Title: DBP – Remorin, Arabidopsis thaliana

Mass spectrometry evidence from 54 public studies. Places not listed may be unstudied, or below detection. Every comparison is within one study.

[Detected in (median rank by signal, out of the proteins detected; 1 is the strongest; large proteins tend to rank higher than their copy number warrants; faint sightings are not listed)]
• leaf trichomes — rank 170 of 940 (1 study)
• whole plant — rank 580 of 4600 (5 studies, 260 to 3100)
• root — rank 730 of 6600 (5 studies, 220 to 3200)
• leaf — rank 570 of 2700 (10 studies, middle half 410 to 910)
• shoot — rank 810 of 5200 (4 studies, 670 to 2200)
• dry seed — rank 650 of 2800 (1 study)
• seedling — rank 800 of 4100 (12 studies, middle half 650 to 1300)
• seed — rank 1100 of 7800 (1 study)
• leaf epidermis — rank 810 of 3700 (1 study)
• leaf epidermis (Arabidopsis thaliana with Fusarium graminearum) — rank 850 of 3600 (1 study)
• cultured cells — rank 1200 of 5100 (2 studies, 1100 to 1400)
• rosette — rank 1200 of 4600 (2 studies, 1100 to 1400)
• cell suspension culture — rank 3400 of 4800 (1 study)

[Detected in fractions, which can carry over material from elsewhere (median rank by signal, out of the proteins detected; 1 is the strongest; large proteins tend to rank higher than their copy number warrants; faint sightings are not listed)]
• leaf, membranes — rank 190 of 2000 (2 studies, 150 to 220)
• cultured cells, clathrin-coated vesicles — rank 250 of 3400 (1 study)
• root, plasma membrane — rank 370 of 4800 (1 study)
• leaf, Golgi apparatus — rank 190 of 730 (1 study)
• seed, monosomes — rank 660 of 6300 (1 study)
• seed, polysomes — rank 680 of 5300 (1 study)
• leaf nuclei, nuclear extract — rank 420 of 1600 (1 study)
• inflorescence, nuclei-enriched extract — rank 640 of 3200 (1 study)
• chloroplasts — rank 1100 of 3700 (1 study)

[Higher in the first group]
• phosphate vs phosphite [Arabidopsis thaliana suspension cell cultures]: 1.6× (n=4)
• 96 h white light vs 0 h (etiolated) [whole seedlings of Arabidopsis thaliana Col-0 grown 3 days in the dark]: 1.5× (n=3)
• nitrogen starvation vs control with nitrogen [Arabidopsis thaliana Col-0 plants]: 2.4× (n=4)
• nitrogen starvation vs control with nitrogen, in atg5 knockout [Arabidopsis thaliana plants]: 1.8× (n=4)
• nitrogen starvation vs control with nitrogen, in atg7 knockout [Arabidopsis thaliana plants]: 1.8× (n=4)
• nitrogen starvation vs control with nitrogen, in atg8 nine-gene mutant [Arabidopsis thaliana plants]: 1.9× (n=4)

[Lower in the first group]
• phosphite vs phosphate-starved [Arabidopsis thaliana suspension cell cultures]: 2× (n=4)
• pNHP1 line vs wild type [leaves of 28-day-old Arabidopsis thaliana plants]: 1.6× (n=3)
• pNHP2 line vs wild type [leaves of 28-day-old Arabidopsis thaliana plants]: 1.6× (n=3)
• imbibed (48 h) vs after-ripened seeds, monosomal fraction [seeds of Arabidopsis thaliana accession Col-0]: 3.3× (n=3)

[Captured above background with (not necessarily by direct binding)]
• CASP1-TurboID vs cytosolic TurboID [streptavidin pull-downs from roots of Arabidopsis thaliana seedlings fed biotin]: 8.9× (n=3)
• BIN2-YFP-TurboID vs YFP-YFP-TurboID proximity labeling [transgenic Arabidopsis thaliana seedlings expressing TurboID fusions, grown 16 days on 14N or 15N medium]: 46× (n=2)
• TurboID-YFP-LTI6b pull-down vs no-bait background control, in Col-0 [streptavidin pull-downs from 5-day-old Arabidopsis thaliana whole seedlings]: quantified only in Col-0 LTI6b bait (n=3)
• TurboID-YFP-LTI6b pull-down vs untagged Col-0 background [streptavidin pull-downs from biotin-treated Col-0 seedlings expressing TurboID-YFP-LTI6b vs streptavidin pull-downs from biotin-treated Col-0 seedlings without TurboID construct]: quantified only in LTI6b in Col-0 (n=3)
• TurboID-YFP-LTI6b pull-down vs untagged rhm1-1 background [streptavidin pull-downs from biotin-treated rhm1-1 mutant seedlings expressing TurboID-YFP-LTI6b vs streptavidin pull-downs from biotin-treated rhm1-1 mutant seedlings without TurboID construct]: quantified only in LTI6b in rhm1-1 (n=3)
• TurboID-YFP-REM1.2 vs Col-0 without TurboID, both in control medium [streptavidin pull-downs of biotinylated proteins from five-day-old Arabidopsis thaliana seedlings]: quantified only in REM1.2 control (n=3)
• TurboID-YFP-REM1.2 vs Col-0 without TurboID, both in 0.5 M sorbitol for 15 min [streptavidin pull-downs of biotinylated proteins from five-day-old Arabidopsis thaliana seedlings]: 1300× (n=3)
• TurboID-ROP6 pull-down vs TurboID-YFP alone, both IAA-treated [streptavidin pull-downs from 7-day-old Arabidopsis thaliana seedlings expressing TurboID-Venus-ROP6 vs streptavidin pull-downs from 7-day-old Arabidopsis thaliana seedlings expressing TurboID-YFP]: 2.5× (n=3)

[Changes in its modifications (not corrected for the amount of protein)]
• K6 ubiquitination (K-ε-GG) (O80837): dexamethasone (10 µM, 6 h, VND7 induction) vs mock, in VND7-VP16-GR line [10-day-old Arabidopsis thaliana seedlings]: 2.1× higher (n=4)